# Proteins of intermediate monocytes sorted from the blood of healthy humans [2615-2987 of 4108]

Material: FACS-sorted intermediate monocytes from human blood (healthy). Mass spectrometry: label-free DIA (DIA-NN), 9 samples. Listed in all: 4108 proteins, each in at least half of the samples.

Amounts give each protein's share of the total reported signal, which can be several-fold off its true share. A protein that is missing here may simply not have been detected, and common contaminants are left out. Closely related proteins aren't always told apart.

Rank,Symbol,Accession,Description,Share (ppm),Found in
2615,CBFB,Q13951,Core-binding factor subunit beta,20,7/9
2616,LRPAP1,P30533,Alpha-2-macroglobulin receptor-associated protein,20,7/9
2617,GPS1,Q13098,COP9 signalosome complex subunit 1,20,7/9
2618,PPP4R3A,Q6IN85,Serine/threonine-protein phosphatase 4 regulatory subunit 3A,20,8/9
2619,LYPLAL1,Q5VWZ2,Lysophospholipase-like protein 1,20,8/9
2620,CTBP2,P56545,C-terminal-binding protein 2,20,8/9
2621,FAF2,Q96CS3,FAS-associated factor 2,20,9/9
2622,IPO7,O95373,Importin-7,20,8/9
2623,NDUFV2,P19404,"NADH dehydrogenase [ubiquinone] flavoprotein 2, mitochondrial",20,7/9
2624,MRPS31,Q92665,Small ribosomal subunit protein mS31,20,8/9
2625,STX5,Q13190,Syntaxin-5,20,8/9
2626,UBE3A,Q05086,Ubiquitin-protein ligase E3A,20,8/9
2627,PDLIM7,Q9NR12,PDZ and LIM domain protein 7,20,9/9
2628,XPC,Q01831,DNA repair protein complementing XP-C cells,20,9/9
2629,GSK3A,P49840,Glycogen synthase kinase-3 alpha,20,8/9
2630,SLC2A6,Q9UGQ3,"Solute carrier family 2, facilitated glucose transporter member 6",20,9/9
2631,PSMD9,O00233,26S proteasome non-ATPase regulatory subunit 9,20,8/9
2632,SNAP23,O00161,Synaptosomal-associated protein 23,20,8/9
2633,IGHV3-7,P01780,Immunoglobulin heavy variable 3-7,20,9/9
2634,TGFBI,Q15582,Transforming growth factor-beta-induced protein ig-h3,20,9/9
2635,HDAC2,Q92769,Histone deacetylase 2,20,8/9
2636,EXOC1,Q9NV70,Exocyst complex component 1,20,8/9
2637,DYNC1LI2,O43237,Cytoplasmic dynein 1 light intermediate chain 2,20,9/9
2638,TBC1D9B,Q66K14,TBC1 domain family member 9B,20,8/9
2639,RSRC2,Q7L4I2,Arginine/serine-rich coiled-coil protein 2,20,8/9
2640,DDX50,Q9BQ39,ATP-dependent RNA helicase DDX50,20,6/9
2641,RAB4A,P20338,Ras-related protein Rab-4A,20,9/9
2642,RANBP3,Q9H6Z4,Ran-binding protein 3,20,8/9
2643,NDUFAB1,O14561,"Acyl carrier protein, mitochondrial",20,7/9
2644,ZNF622,Q969S3,Cytoplasmic 60S subunit biogenesis factor ZNF622,20,9/9
2645,DDI2,Q5TDH0,Protein DDI1 homolog 2,20,8/9
2646,UBP1,Q9NZI7,Upstream-binding protein 1,20,7/9
2647,ATE1,O95260,Arginyl-tRNA--protein transferase 1,20,9/9
2648,VPS26C,O14972,Vacuolar protein sorting-associated protein 26C,20,8/9
2649,RAB3GAP1,Q15042,Rab3 GTPase-activating protein catalytic subunit,20,8/9
2650,EBNA1BP2,Q99848,Probable rRNA-processing protein EBP2,20,9/9
2651,FAM114A2,Q9NRY5,Protein FAM114A2,20,9/9
2652,MAGED2,Q9UNF1,Melanoma-associated antigen D2,19,8/9
2653,BOLA2,Q9H3K6,BolA-like protein 2,19,7/9
2654,AGPAT2,O15120,1-acyl-sn-glycerol-3-phosphate acyltransferase beta,19,8/9
2655,CLPTM1,O96005,Putative lipid scramblase CLPTM1,19,8/9
2656,RRP1,P56182,Ribosomal RNA processing protein 1 homolog A,19,7/9
2657,TOR1A,O14656,Torsin-1A,19,9/9
2658,HIP1,O00291,Huntingtin-interacting protein 1,19,6/9
2659,TNPO3,Q9Y5L0,Transportin-3,19,8/9
2660,DNM3,Q9UQ16,Dynamin-3,19,8/9
2661,AQR,O60306,RNA helicase aquarius,19,8/9
2662,MAX,P61244,Protein max,19,7/9
2663,ARAF,P10398,Serine/threonine-protein kinase A-Raf,19,8/9
2664,CDK5,Q00535,Cyclin-dependent kinase 5,19,8/9
2665,PRPSAP2,O60256,Phosphoribosyl pyrophosphate synthase-associated protein 2,19,8/9
2666,RBM28,Q9NW13,RNA-binding protein 28,19,8/9
2667,BCL7C,Q8WUZ0,B-cell CLL/lymphoma 7 protein family member C,19,9/9
2668,MACF1,Q9UPN3,"Microtubule-actin cross-linking factor 1, isoforms 1/2/3/4/5",19,9/9
2669,RNASEH2B,Q5TBB1,Ribonuclease H2 subunit B,19,8/9
2670,GYS1,P13807,"Glycogen [starch] synthase, muscle",19,8/9
2671,UBXN4,Q92575,UBX domain-containing protein 4,19,9/9
2672,VMP1,Q96GC9,Vacuole membrane protein 1,19,9/9
2673,TEP1,Q99973,Telomerase protein component 1,19,8/9
2674,TMED8,Q6PL24,Protein TMED8,19,9/9
2675,SLC30A1,Q9Y6M5,Proton-coupled zinc antiporter SLC30A1,19,7/9
2676,RPRD1B,Q9NQG5,Regulation of nuclear pre-mRNA domain-containing protein 1B,19,8/9
2677,ECPAS,Q5VYK3,Proteasome adapter and scaffold protein ECM29,19,9/9
2678,GBF1,Q92538,Golgi-specific brefeldin A-resistance guanine nucleotide exchange factor 1,19,8/9
2679,SHMT1,P34896,"Serine hydroxymethyltransferase, cytosolic",19,9/9
2680,GSDMA,Q96QA5,Gasdermin-A,19,8/9
2681,GZMH,P20718,Granzyme H,19,8/9
2682,AAMP,Q13685,Angio-associated migratory cell protein,19,8/9
2683,RNASE6,Q93091,Ribonuclease K6,19,7/9
2684,ARMT1,Q9H993,Damage-control phosphatase ARMT1,19,7/9
2685,COL6A1,P12109,Collagen alpha-1(VI) chain,19,9/9
2686,CNOT1,A5YKK6,CCR4-NOT transcription complex subunit 1,19,9/9
2687,TRAPPC11,Q7Z392,Trafficking protein particle complex subunit 11,19,8/9
2688,HLA-DPA1,P20036,"HLA class II histocompatibility antigen, DP alpha 1 chain",19,8/9
2689,GRB7,Q14451,Growth factor receptor-bound protein 7,19,6/9
2690,EXOC3,O60645,Exocyst complex component 3,19,9/9
2691,UTRN,P46939,Utrophin,19,8/9
2692,MSH2,P43246,DNA mismatch repair protein Msh2,19,9/9
2693,SLC4A1,P02730,Band 3 anion transport protein,19,6/9
2694,CLCC1,Q96S66,Chloride channel CLIC-like protein 1,19,9/9
2695,MYH14,Q7Z406,Myosin-14,19,8/9
2696,TRAPPC2L,Q9UL33,Trafficking protein particle complex subunit 2-like protein,19,8/9
2697,GM2A,P17900,Ganglioside GM2 activator,19,7/9
2698,EXOC7,Q9UPT5,Exocyst complex component 7,19,8/9
2699,FTH1,P02794,Ferritin heavy chain,19,9/9
2700,PWP2,Q15269,Periodic tryptophan protein 2 homolog,19,8/9
2701,UQCRB,P14927,Cytochrome b-c1 complex subunit 7,19,8/9
2702,TRADD,Q15628,Tumor necrosis factor receptor type 1-associated DEATH domain protein,19,8/9
2703,MFN2,O95140,Mitofusin-2,19,8/9
2704,PLCB3,Q01970,"1-phosphatidylinositol 4,5-bisphosphate phosphodiesterase beta-3",19,8/9
2705,ANO6,Q4KMQ2,Anoctamin-6,19,8/9
2706,DCTN2,Q13561,Dynactin subunit 2,19,7/9
2707,CNPY2,Q9Y2B0,Protein canopy homolog 2,19,7/9
2708,MIDEAS,Q6PJG2,Mitotic deacetylase-associated SANT domain protein,19,9/9
2709,CSNK1D,P48730,Casein kinase I isoform delta,18,8/9
2710,KDM1A,O60341,Lysine-specific histone demethylase 1A,18,8/9
2711,PSMD5,Q16401,26S proteasome non-ATPase regulatory subunit 5,18,8/9
2712,CASP10,Q92851,Caspase-10,18,8/9
2713,VAC14,Q08AM6,Protein VAC14 homolog,18,8/9
2714,DDB2,Q92466,DNA damage-binding protein 2,18,7/9
2715,CENPC,Q03188,Centromere protein C,18,8/9
2716,SNX4,O95219,Sorting nexin-4,18,8/9
2717,PTPN2,P17706,Tyrosine-protein phosphatase non-receptor type 2,18,8/9
2718,COL1A2,P08123,Collagen alpha-2(I) chain,18,8/9
2719,CNOT3,O75175,CCR4-NOT transcription complex subunit 3,18,8/9
2720,COPS2,P61201,COP9 signalosome complex subunit 2,18,7/9
2721,FYN,P06241,Tyrosine-protein kinase Fyn,18,9/9
2722,P2RX4,Q99571,P2X purinoceptor 4,18,7/9
2723,RTF2,Q9BY42,Replication termination factor 2,18,8/9
2724,GIT1,Q9Y2X7,ARF GTPase-activating protein GIT1,18,8/9
2725,PAXX,Q9BUH6,Protein PAXX,18,8/9
2726,DCAF8,Q5TAQ9,DDB1- and CUL4-associated factor 8,18,8/9
2727,GPAT3,Q53EU6,Glycerol-3-phosphate acyltransferase 3,18,8/9
2728,ILKAP,Q9H0C8,Integrin-linked kinase-associated serine/threonine phosphatase 2C,18,8/9
2729,EIF2B4,Q9UI10,Translation initiation factor eIF2B subunit delta,18,9/9
2730,INTS3,Q68E01,Integrator complex subunit 3,18,9/9
2731,AKAP8L,Q9ULX6,A-kinase anchor protein 8-like,18,9/9
2732,CHLSN,Q9BRJ6,Protein cholesin,18,8/9
2733,LRRC40,Q9H9A6,Leucine-rich repeat-containing protein 40,18,8/9
2734,NDUFB8,O95169,"NADH dehydrogenase [ubiquinone] 1 beta subcomplex subunit 8, mitochondrial",18,6/9
2735,TMEM128,Q5BJH2,Transmembrane protein 128,18,8/9
2736,CTSV,O60911,Cathepsin L2,18,8/9
2737,GDAP1,Q8TB36,Ganglioside-induced differentiation-associated protein 1,18,7/9
2738,PRKAG1,P54619,5'-AMP-activated protein kinase subunit gamma-1,18,8/9
2739,MGAT2,Q10469,"Alpha-1,6-mannosyl-glycoprotein 2-beta-N-acetylglucosaminyltransferase",18,8/9
2740,TRIP4,Q15650,Activating signal cointegrator 1,18,8/9
2741,F10,P00742,Coagulation factor X,18,8/9
2742,MAN2A1,Q16706,Alpha-mannosidase 2,18,8/9
2743,ZNF148,Q9UQR1,Zinc finger protein 148,18,8/9
2744,VPS41,P49754,Vacuolar protein sorting-associated protein 41 homolog,18,8/9
2745,APOL3,O95236,Apolipoprotein L3,18,9/9
2746,SLFN5,Q08AF3,Schlafen family member 5,18,7/9
2747,DMXL2,Q8TDJ6,DmX-like protein 2,18,8/9
2748,SLC27A1,Q6PCB7,Long-chain fatty acid transport protein 1,18,8/9
2749,SMARCA4,P51532,SWI/SNF-related matrix-associated actin-dependent regulator of chromatin subfamily A member 4,18,8/9
2750,NUB1,Q9Y5A7,NEDD8 ultimate buster 1,18,8/9
2751,CFDP1,Q9UEE9,Craniofacial development protein 1,18,9/9
2752,CMTR1,Q8N1G2,Cap-specific mRNA (nucleoside-2'-O-)-methyltransferase 1,18,8/9
2753,OSBPL11,Q9BXB4,Oxysterol-binding protein-related protein 11,18,8/9
2754,CLTA,P09496,Clathrin light chain A,18,7/9
2755,RPS6KA1,Q15418,Ribosomal protein S6 kinase alpha-1,18,8/9
2756,CNK3/IPCEF1,G9CGD6,CNK3/IPCEF1 fusion protein,18,8/9
2757,RBPJ,Q06330,Recombining binding protein suppressor of hairless,18,8/9
2758,PNKD,Q8N490,Probable thioesterase PNKD,18,8/9
2759,GBA1,P04062,Lysosomal acid glucosylceramidase,18,7/9
2760,PLAUR,Q03405,Urokinase plasminogen activator surface receptor,18,8/9
2761,THOC3,Q96J01,THO complex subunit 3,18,7/9
2762,IKBIP,Q70UQ0,Inhibitor of nuclear factor kappa-B kinase-interacting protein,18,8/9
2763,CST3,P01034,Cystatin-C,18,8/9
2764,BACH1,O14867,Transcription regulator protein BACH1,18,6/9
2765,ENOPH1,Q9UHY7,Enolase-phosphatase E1,18,8/9
2766,STX4,Q12846,Syntaxin-4,18,8/9
2767,CD300A,Q9UGN4,CMRF35-like molecule 8,18,9/9
2768,EIF3F,O00303,Eukaryotic translation initiation factor 3 subunit F,18,8/9
2769,FUBP3,Q96I24,Far upstream element-binding protein 3,18,7/9
2770,EBP,Q15125,"3-beta-hydroxysteroid-Delta(8),Delta(7)-isomerase",18,6/9
2771,SPAST,Q9UBP0,Spastin,18,8/9
2772,MAP2K6,P52564,Dual specificity mitogen-activated protein kinase kinase 6,17,8/9
2773,IFIT3,O14879,Interferon-induced protein with tetratricopeptide repeats 3,17,7/9
2774,GORASP2,Q9H8Y8,Golgi reassembly-stacking protein 2,17,7/9
2775,LILRA5,A6NI73,Leukocyte immunoglobulin-like receptor subfamily A member 5,17,8/9
2776,SETD3,Q86TU7,Actin-histidine N-methyltransferase,17,9/9
2777,MRPL1,Q9BYD6,Large ribosomal subunit protein uL1m,17,9/9
2778,SCPEP1,Q9HB40,Retinoid-inducible serine carboxypeptidase,17,8/9
2779,SETD7,Q8WTS6,Histone-lysine N-methyltransferase SETD7,17,7/9
2780,ATP2B3,Q16720,Plasma membrane calcium-transporting ATPase 3,17,6/9
2781,LPP,Q93052,Lipoma-preferred partner,17,8/9
2782,S100A14,Q9HCY8,Protein S100-A14,17,9/9
2783,CHMP3,Q9Y3E7,Charged multivesicular body protein 3,17,8/9
2784,UQCR10,Q9UDW1,Cytochrome b-c1 complex subunit 9,17,8/9
2785,NUDCD2,Q8WVJ2,NudC domain-containing protein 2,17,7/9
2786,MCU,Q8NE86,"Calcium uniporter protein, mitochondrial",17,7/9
2787,RASGRP4,Q8TDF6,RAS guanyl-releasing protein 4,17,8/9
2788,UFM1,P61960,Ubiquitin-fold modifier 1,17,8/9
2789,CTDSPL2,Q05D32,CTD small phosphatase-like protein 2,17,8/9
2790,LPCAT1,Q8NF37,Lysophosphatidylcholine acyltransferase 1,17,9/9
2791,ADO,Q96SZ5,2-aminoethanethiol dioxygenase,17,8/9
2792,PQBP1,O60828,Polyglutamine-binding protein 1,17,8/9
2793,EXOSC7,Q15024,Exosome complex component RRP42,17,8/9
2794,UBE4A,Q14139,Ubiquitin conjugation factor E4 A,17,8/9
2795,GUK1,Q16774,Guanylate kinase,17,8/9
2796,DIP2B,Q9P265,Disco-interacting protein 2 homolog B,17,8/9
2797,DOCK5,Q9H7D0,Dedicator of cytokinesis protein 5,17,9/9
2798,TBC1D8,O95759,TBC1 domain family member 8,17,8/9
2799,ARID1A,O14497,AT-rich interactive domain-containing protein 1A,17,7/9
2800,XRCC1,P18887,DNA repair protein XRCC1,17,8/9
2801,EMC3,Q9P0I2,ER membrane protein complex subunit 3,17,9/9
2802,GLUL,P15104,Glutamine synthetase,17,8/9
2803,PRKCA,P17252,Protein kinase C alpha type,17,8/9
2804,BCCIP,Q9P287,BRCA2 and CDKN1A-interacting protein,17,8/9
2805,EXOSC10,Q01780,Exosome complex component 10,17,8/9
2806,LAMTOR1,Q6IAA8,Ragulator complex protein LAMTOR1,17,9/9
2807,BAK1,Q16611,Bcl-2 homologous antagonist/killer,17,8/9
2808,S100P,P25815,Protein S100-P,17,7/9
2809,MACROH2A2,Q9P0M6,Core histone macro-H2A.2,17,8/9
2810,UGDH,O60701,UDP-glucose 6-dehydrogenase,17,7/9
2811,WBP2,Q969T9,WW domain-binding protein 2,17,8/9
2812,RFC1,P35251,Replication factor C subunit 1,17,9/9
2813,RALBP1,Q15311,RalA-binding protein 1,17,8/9
2814,VPS39,Q96JC1,Vam6/Vps39-like protein,17,8/9
2815,CARM1,Q86X55,Histone-arginine methyltransferase CARM1,17,8/9
2816,DNTTIP2,Q5QJE6,Deoxynucleotidyltransferase terminal-interacting protein 2,17,9/9
2817,NEK7,Q8TDX7,Serine/threonine-protein kinase Nek7,17,8/9
2818,HSP90AA4P,Q58FG1,Putative heat shock protein HSP 90-alpha A4,17,6/9
2819,THOC6,Q86W42,THO complex subunit 6,17,8/9
2820,RBP7,Q96R05,Retinoid-binding protein 7,17,7/9
2821,TNFAIP8L2,Q6P589,Tumor necrosis factor alpha-induced protein 8-like protein 2,17,9/9
2822,CCDC9,Q9Y3X0,Coiled-coil domain-containing protein 9,17,7/9
2823,SRPK2,P78362,SRSF protein kinase 2,17,8/9
2824,STRIP1,Q5VSL9,Striatin-interacting protein 1,17,8/9
2825,GNL1,P36915,Guanine nucleotide-binding protein-like 1,17,9/9
2826,JAK1,P23458,Tyrosine-protein kinase JAK1,17,8/9
2827,LSM8,O95777,U6 snRNA-associated Sm-like protein LSm8,17,9/9
2828,MRPS15,P82914,Small ribosomal subunit protein uS15m,17,7/9
2829,TBL1XR1,Q9BZK7,F-box-like/WD repeat-containing protein TBL1XR1,17,8/9
2830,HACD2,Q6Y1H2,Very-long-chain (3R)-3-hydroxyacyl-CoA dehydratase 2,17,6/9
2831,MMRN1,Q13201,Multimerin-1,17,7/9
2832,TBC1D22A,Q8WUA7,TBC1 domain family member 22A,17,8/9
2833,RYBP,Q8N488,RING1 and YY1-binding protein,17,8/9
2834,XAB2,Q9HCS7,Pre-mRNA-splicing factor SYF1,16,8/9
2835,ARPC1A,Q92747,Actin-related protein 2/3 complex subunit 1A,16,8/9
2836,SLC4A1AP,Q9BWU0,Kanadaptin,16,8/9
2837,XPOT,O43592,Exportin-T,16,8/9
2838,CFP,P27918,Properdin,16,7/9
2839,PES1,O00541,Pescadillo homolog,16,9/9
2840,APOBEC3G,Q9HC16,DNA dC->dU-editing enzyme APOBEC-3G,16,8/9
2841,MAFG,O15525,Transcription factor MafG,16,8/9
2842,KYAT3,Q6YP21,Kynurenine--oxoglutarate transaminase 3,16,8/9
2843,TWF1,Q12792,Twinfilin-1,16,8/9
2844,PTDSS1,P48651,Phosphatidylserine synthase 1,16,8/9
2845,PAPOLA,P51003,Poly(A) polymerase alpha,16,8/9
2846,HMGCS1,Q01581,"Hydroxymethylglutaryl-CoA synthase, cytoplasmic",16,8/9
2847,TRMT6,Q9UJA5,tRNA (adenine(58)-N(1))-methyltransferase non-catalytic subunit TRM6,16,9/9
2848,CEP170,Q5SW79,Centrosomal protein of 170 kDa,16,8/9
2849,NADK2,Q4G0N4,"NAD kinase 2, mitochondrial",16,8/9
2850,EIF1B,O60739,Eukaryotic translation initiation factor 1b,16,8/9
2851,VIRMA,Q69YN4,Protein virilizer homolog,16,8/9
2852,EPB41,P11171,Protein 4.1,16,8/9
2853,SLC12A9,Q9BXP2,Solute carrier family 12 member 9,16,8/9
2854,LIMA1,Q9UHB6,LIM domain and actin-binding protein 1,16,6/9
2855,MPST,P25325,3-mercaptopyruvate sulfurtransferase,16,6/9
2856,LILRA3/LILRB1,Q8N6C8,Leukocyte immunoglobulin-like receptor subfamily A member 3,16,6/9
2857,COPS4,Q9BT78,COP9 signalosome complex subunit 4,16,6/9
2858,DHRS1,Q96LJ7,Dehydrogenase/reductase SDR family member 1,16,7/9
2859,NASP,P49321,Nuclear autoantigenic sperm protein,16,6/9
2860,SLC25A22,Q9H936,Mitochondrial glutamate carrier 1,16,9/9
2861,H1-1,Q02539,Histone H1.1,16,7/9
2862,NT5DC1,Q5TFE4,5'-nucleotidase domain-containing protein 1,16,9/9
2863,METTL14,Q9HCE5,N(6)-adenosine-methyltransferase non-catalytic subunit METTL14,16,9/9
2864,MAK16,Q9BXY0,Protein MAK16 homolog,16,8/9
2865,SGPP1,Q9BX95,Sphingosine-1-phosphate phosphatase 1,16,7/9
2866,MOB2,Q70IA6,MOB kinase activator 2,16,8/9
2867,PPP2R2D,Q66LE6,Serine/threonine-protein phosphatase 2A 55 kDa regulatory subunit B delta isoform,16,6/9
2868,PIP4P1,Q86T03,"Type 1 phosphatidylinositol 4,5-bisphosphate 4-phosphatase",16,8/9
2869,IFIH1,Q9BYX4,Interferon-induced helicase C domain-containing protein 1,16,7/9
2870,MRPL23,Q16540,Large ribosomal subunit protein uL23m,16,7/9
2871,STAU1,O95793,Double-stranded RNA-binding protein Staufen homolog 1,16,8/9
2872,ATP1B1,P05026,Sodium/potassium-transporting ATPase subunit beta-1,16,7/9
2873,SNX12,Q9UMY4,Sorting nexin-12,16,8/9
2874,WDR91,A4D1P6,WD repeat-containing protein 91,16,8/9
2875,SNIP1,Q8TAD8,Smad nuclear-interacting protein 1,16,8/9
2876,PFKFB4,Q16877,"6-phosphofructo-2-kinase/fructose-2,6-bisphosphatase 4",16,8/9
2877,NUP88,Q99567,Nuclear pore complex protein Nup88,16,7/9
2878,OXA1L,Q15070,Mitochondrial inner membrane protein OXA1L,16,8/9
2879,ABCF3,Q9NUQ8,ATP-binding cassette sub-family F member 3,16,8/9
2880,MVD,P53602,Diphosphomevalonate decarboxylase,16,8/9
2881,SLC35F6,Q8N357,Solute carrier family 35 member F6,16,8/9
2882,MCCC2,Q9HCC0,"Methylcrotonoyl-CoA carboxylase beta chain, mitochondrial",16,8/9
2883,AGO1,Q9UL18,Protein argonaute-1,16,8/9
2884,LSM14B,Q9BX40,Protein LSM14 homolog B,16,8/9
2885,PIGT,Q969N2,GPI-anchor transamidase component PIGT,16,8/9
2886,KPNA1,P52294,Importin subunit alpha-5,16,8/9
2887,CDA,P32320,Cytidine deaminase,16,8/9
2888,PLEKHA2,Q9HB19,Pleckstrin homology domain-containing family A member 2,16,8/9
2889,SUGP2,Q8IX01,SURP and G-patch domain-containing protein 2,16,8/9
2890,ENAH,Q8N8S7,Protein enabled homolog,16,7/9
2891,CLPX,O76031,"ATP-dependent clpX-like chaperone, mitochondrial",16,7/9
2892,ACOX3,O15254,Peroxisomal acyl-coenzyme A oxidase 3,16,9/9
2893,SKIC3,Q6PGP7,Superkiller complex protein 3,16,8/9
2894,PPIL1,Q9Y3C6,Peptidyl-prolyl cis-trans isomerase-like 1,16,6/9
2895,BROX,Q5VW32,BRO1 domain-containing protein BROX,16,9/9
2896,IST1,P53990,IST1 homolog,16,8/9
2897,SLC39A11,Q8N1S5,Zinc transporter ZIP11,16,8/9
2898,CUL2,Q13617,Cullin-2,16,8/9
2899,PLSCR1,O15162,Phospholipid scramblase 1,16,7/9
2900,PPT1,P50897,Palmitoyl-protein thioesterase 1,16,9/9
2901,FAR1,Q8WVX9,Fatty acyl-CoA reductase 1,16,8/9
2902,OVCA2,Q8WZ82,Esterase OVCA2,16,6/9
2903,C2CD5,Q86YS7,C2 domain-containing protein 5,16,8/9
2904,PAK1IP1,Q9NWT1,p21-activated protein kinase-interacting protein 1,15,9/9
2905,UQCRH,P07919,"Cytochrome b-c1 complex subunit 6, mitochondrial",15,9/9
2906,GTF3C1,Q12789,General transcription factor 3C polypeptide 1,15,8/9
2907,POLR2G,P62487,DNA-directed RNA polymerase II subunit RPB7,15,8/9
2908,TUBGCP3,Q96CW5,Gamma-tubulin complex component 3,15,8/9
2909,COPS3,Q9UNS2,COP9 signalosome complex subunit 3,15,8/9
2910,MRPL48,Q96GC5,Large ribosomal subunit protein mL48,15,8/9
2911,RBM6,P78332,RNA-binding protein 6,15,8/9
2912,VPS52,Q8N1B4,Vacuolar protein sorting-associated protein 52 homolog,15,8/9
2913,ATP2B4,P23634,Plasma membrane calcium-transporting ATPase 4,15,8/9
2914,MRPL11,Q9Y3B7,Large ribosomal subunit protein uL11m,15,8/9
2915,SLC15A4,Q8N697,Solute carrier family 15 member 4,15,9/9
2916,RBBP6,Q7Z6E9,E3 ubiquitin-protein ligase RBBP6,15,6/9
2917,PMPCA,Q10713,Mitochondrial-processing peptidase subunit alpha,15,8/9
2918,TIMM23,O14925,Mitochondrial import inner membrane translocase subunit Tim23,15,7/9
2919,MPI,P34949,Mannose-6-phosphate isomerase,15,8/9
2920,NUTF2,P61970,Nuclear transport factor 2,15,6/9
2921,EXOC4,Q96A65,Exocyst complex component 4,15,8/9
2922,IL18,Q14116,Interleukin-18,15,8/9
2923,CCDC25,Q86WR0,Coiled-coil domain-containing protein 25,15,8/9
2924,PIP4K2C,Q8TBX8,Phosphatidylinositol 5-phosphate 4-kinase type-2 gamma,15,8/9
2925,KBTBD11,O94819,Kelch repeat and BTB domain-containing protein 11,15,8/9
2926,TRIM26,Q12899,Tripartite motif-containing protein 26,15,8/9
2927,NUP85,Q9BW27,Nuclear pore complex protein Nup85,15,8/9
2928,ARR3,P36575,Arrestin-C,15,5/9
2929,CTSA,P10619,Lysosomal protective protein,15,7/9
2930,RSL24D1,Q9UHA3,Probable ribosome biogenesis protein RLP24,15,8/9
2931,MYO1B,O43795,Unconventional myosin-Ib,15,7/9
2932,TBC1D10C,Q8IV04,Carabin,15,8/9
2933,LARP4B,Q92615,La-related protein 4B,15,8/9
2934,NR3C1,P04150,Glucocorticoid receptor,15,8/9
2935,COMP,P49747,Cartilage oligomeric matrix protein,15,9/9
2936,NUP160,Q12769,Nuclear pore complex protein Nup160,15,8/9
2937,ZNF326,Q5BKZ1,DBIRD complex subunit ZNF326,15,8/9
2938,NME3,Q13232,Nucleoside diphosphate kinase 3,15,7/9
2939,TACO1,Q9BSH4,Translational activator of cytochrome c oxidase 1,15,8/9
2940,FCHSD1,Q86WN1,F-BAR and double SH3 domains protein 1,15,7/9
2941,PITRM1,Q5JRX3,"Presequence protease, mitochondrial",15,8/9
2942,PUM3,Q15397,Pumilio homolog 3,15,8/9
2943,MAP2K4,P45985,Dual specificity mitogen-activated protein kinase kinase 4,15,8/9
2944,UNC119,Q13432,Protein unc-119 homolog A,15,8/9
2945,BABAM2,Q9NXR7,BRISC and BRCA1-A complex member 2,15,7/9
2946,MANF,P55145,Mesencephalic astrocyte-derived neurotrophic factor,15,7/9
2947,GSTM1,P09488,Glutathione S-transferase Mu 1,15,5/9
2948,STAB1,Q9NY15,Stabilin-1,15,7/9
2949,DCAF7,P61962,DDB1- and CUL4-associated factor 7,15,8/9
2950,TMX2,Q9Y320,Thioredoxin-related transmembrane protein 2,15,8/9
2951,INPP4A,Q96PE3,Inositol polyphosphate-4-phosphatase type I A,15,8/9
2952,SH2D3C,Q8N5H7,SH2 domain-containing protein 3C,15,7/9
2953,SFSWAP,Q12872,"Splicing factor, suppressor of white-apricot homolog",15,7/9
2954,TOMM22,Q9NS69,Mitochondrial import receptor subunit TOM22 homolog,15,7/9
2955,TBC1D15,Q8TC07,TBC1 domain family member 15,15,8/9
2956,SEC24B,O95487,Protein transport protein Sec24B,15,7/9
2957,PLEKHF2,Q9H8W4,Pleckstrin homology domain-containing family F member 2,15,8/9
2958,CD81,P60033,CD81 antigen,15,5/9
2959,DNMT1,P26358,DNA (cytosine-5)-methyltransferase 1,15,8/9
2960,CTPS2,Q9NRF8,CTP synthase 2,15,8/9
2961,CD101,Q93033,Immunoglobulin superfamily member 2,15,9/9
2962,MEPCE,Q7L2J0,7SK snRNA methylphosphate capping enzyme,15,8/9
2963,TMOD3,Q9NYL9,Tropomodulin-3,15,6/9
2964,MORF4L1,Q9UBU8,Mortality factor 4-like protein 1,15,8/9
2965,NCF1C/NCF1,A8MVU1,Putative neutrophil cytosol factor 1C,15,8/9
2966,OXR1,Q8N573,Oxidation resistance protein 1,15,8/9
2967,FAF1,Q9UNN5,FAS-associated factor 1,15,7/9
2968,OS9,Q13438,Protein OS-9,15,6/9
2969,PTGES2,Q9H7Z7,Prostaglandin E synthase 2,15,8/9
2970,PRKAR2B,P31323,cAMP-dependent protein kinase type II-beta regulatory subunit,15,8/9
2971,RBM47,A0AV96,RNA-binding protein 47,15,8/9
2972,GTF2B,Q00403,Transcription initiation factor IIB,15,8/9
2973,PPFIA2/PPFIA4/PPFIA1,O75334,Liprin-alpha-2,14,8/9
2974,DMAP1,Q9NPF5,DNA methyltransferase 1-associated protein 1,14,9/9
2975,PPP1R12C,Q9BZL4,Protein phosphatase 1 regulatory subunit 12C,14,8/9
2976,GTF2E2,P29084,Transcription initiation factor IIE subunit beta,14,8/9
2977,PLIN2,Q99541,Perilipin-2,14,8/9
2978,CD68,P34810,Macrosialin,14,8/9
2979,GAS7,O60861,Growth arrest-specific protein 7,14,8/9
2980,CCDC6,Q16204,Coiled-coil domain-containing protein 6,14,8/9
2981,ZFPL1,O95159,Zinc finger protein-like 1,14,8/9
2982,WDR18,Q9BV38,WD repeat-containing protein 18,14,8/9
2983,NOSIP,Q9Y314,Nitric oxide synthase-interacting protein,14,6/9
2984,RBX1,P62877,E3 ubiquitin-protein ligase RBX1,14,8/9
2985,GTF3C3,Q9Y5Q9,General transcription factor 3C polypeptide 3,14,8/9
2986,TAOK1,Q7L7X3,Serine/threonine-protein kinase TAO1,14,8/9
2987,HLA-E,P13747,"HLA class I histocompatibility antigen, alpha chain E",14,8/9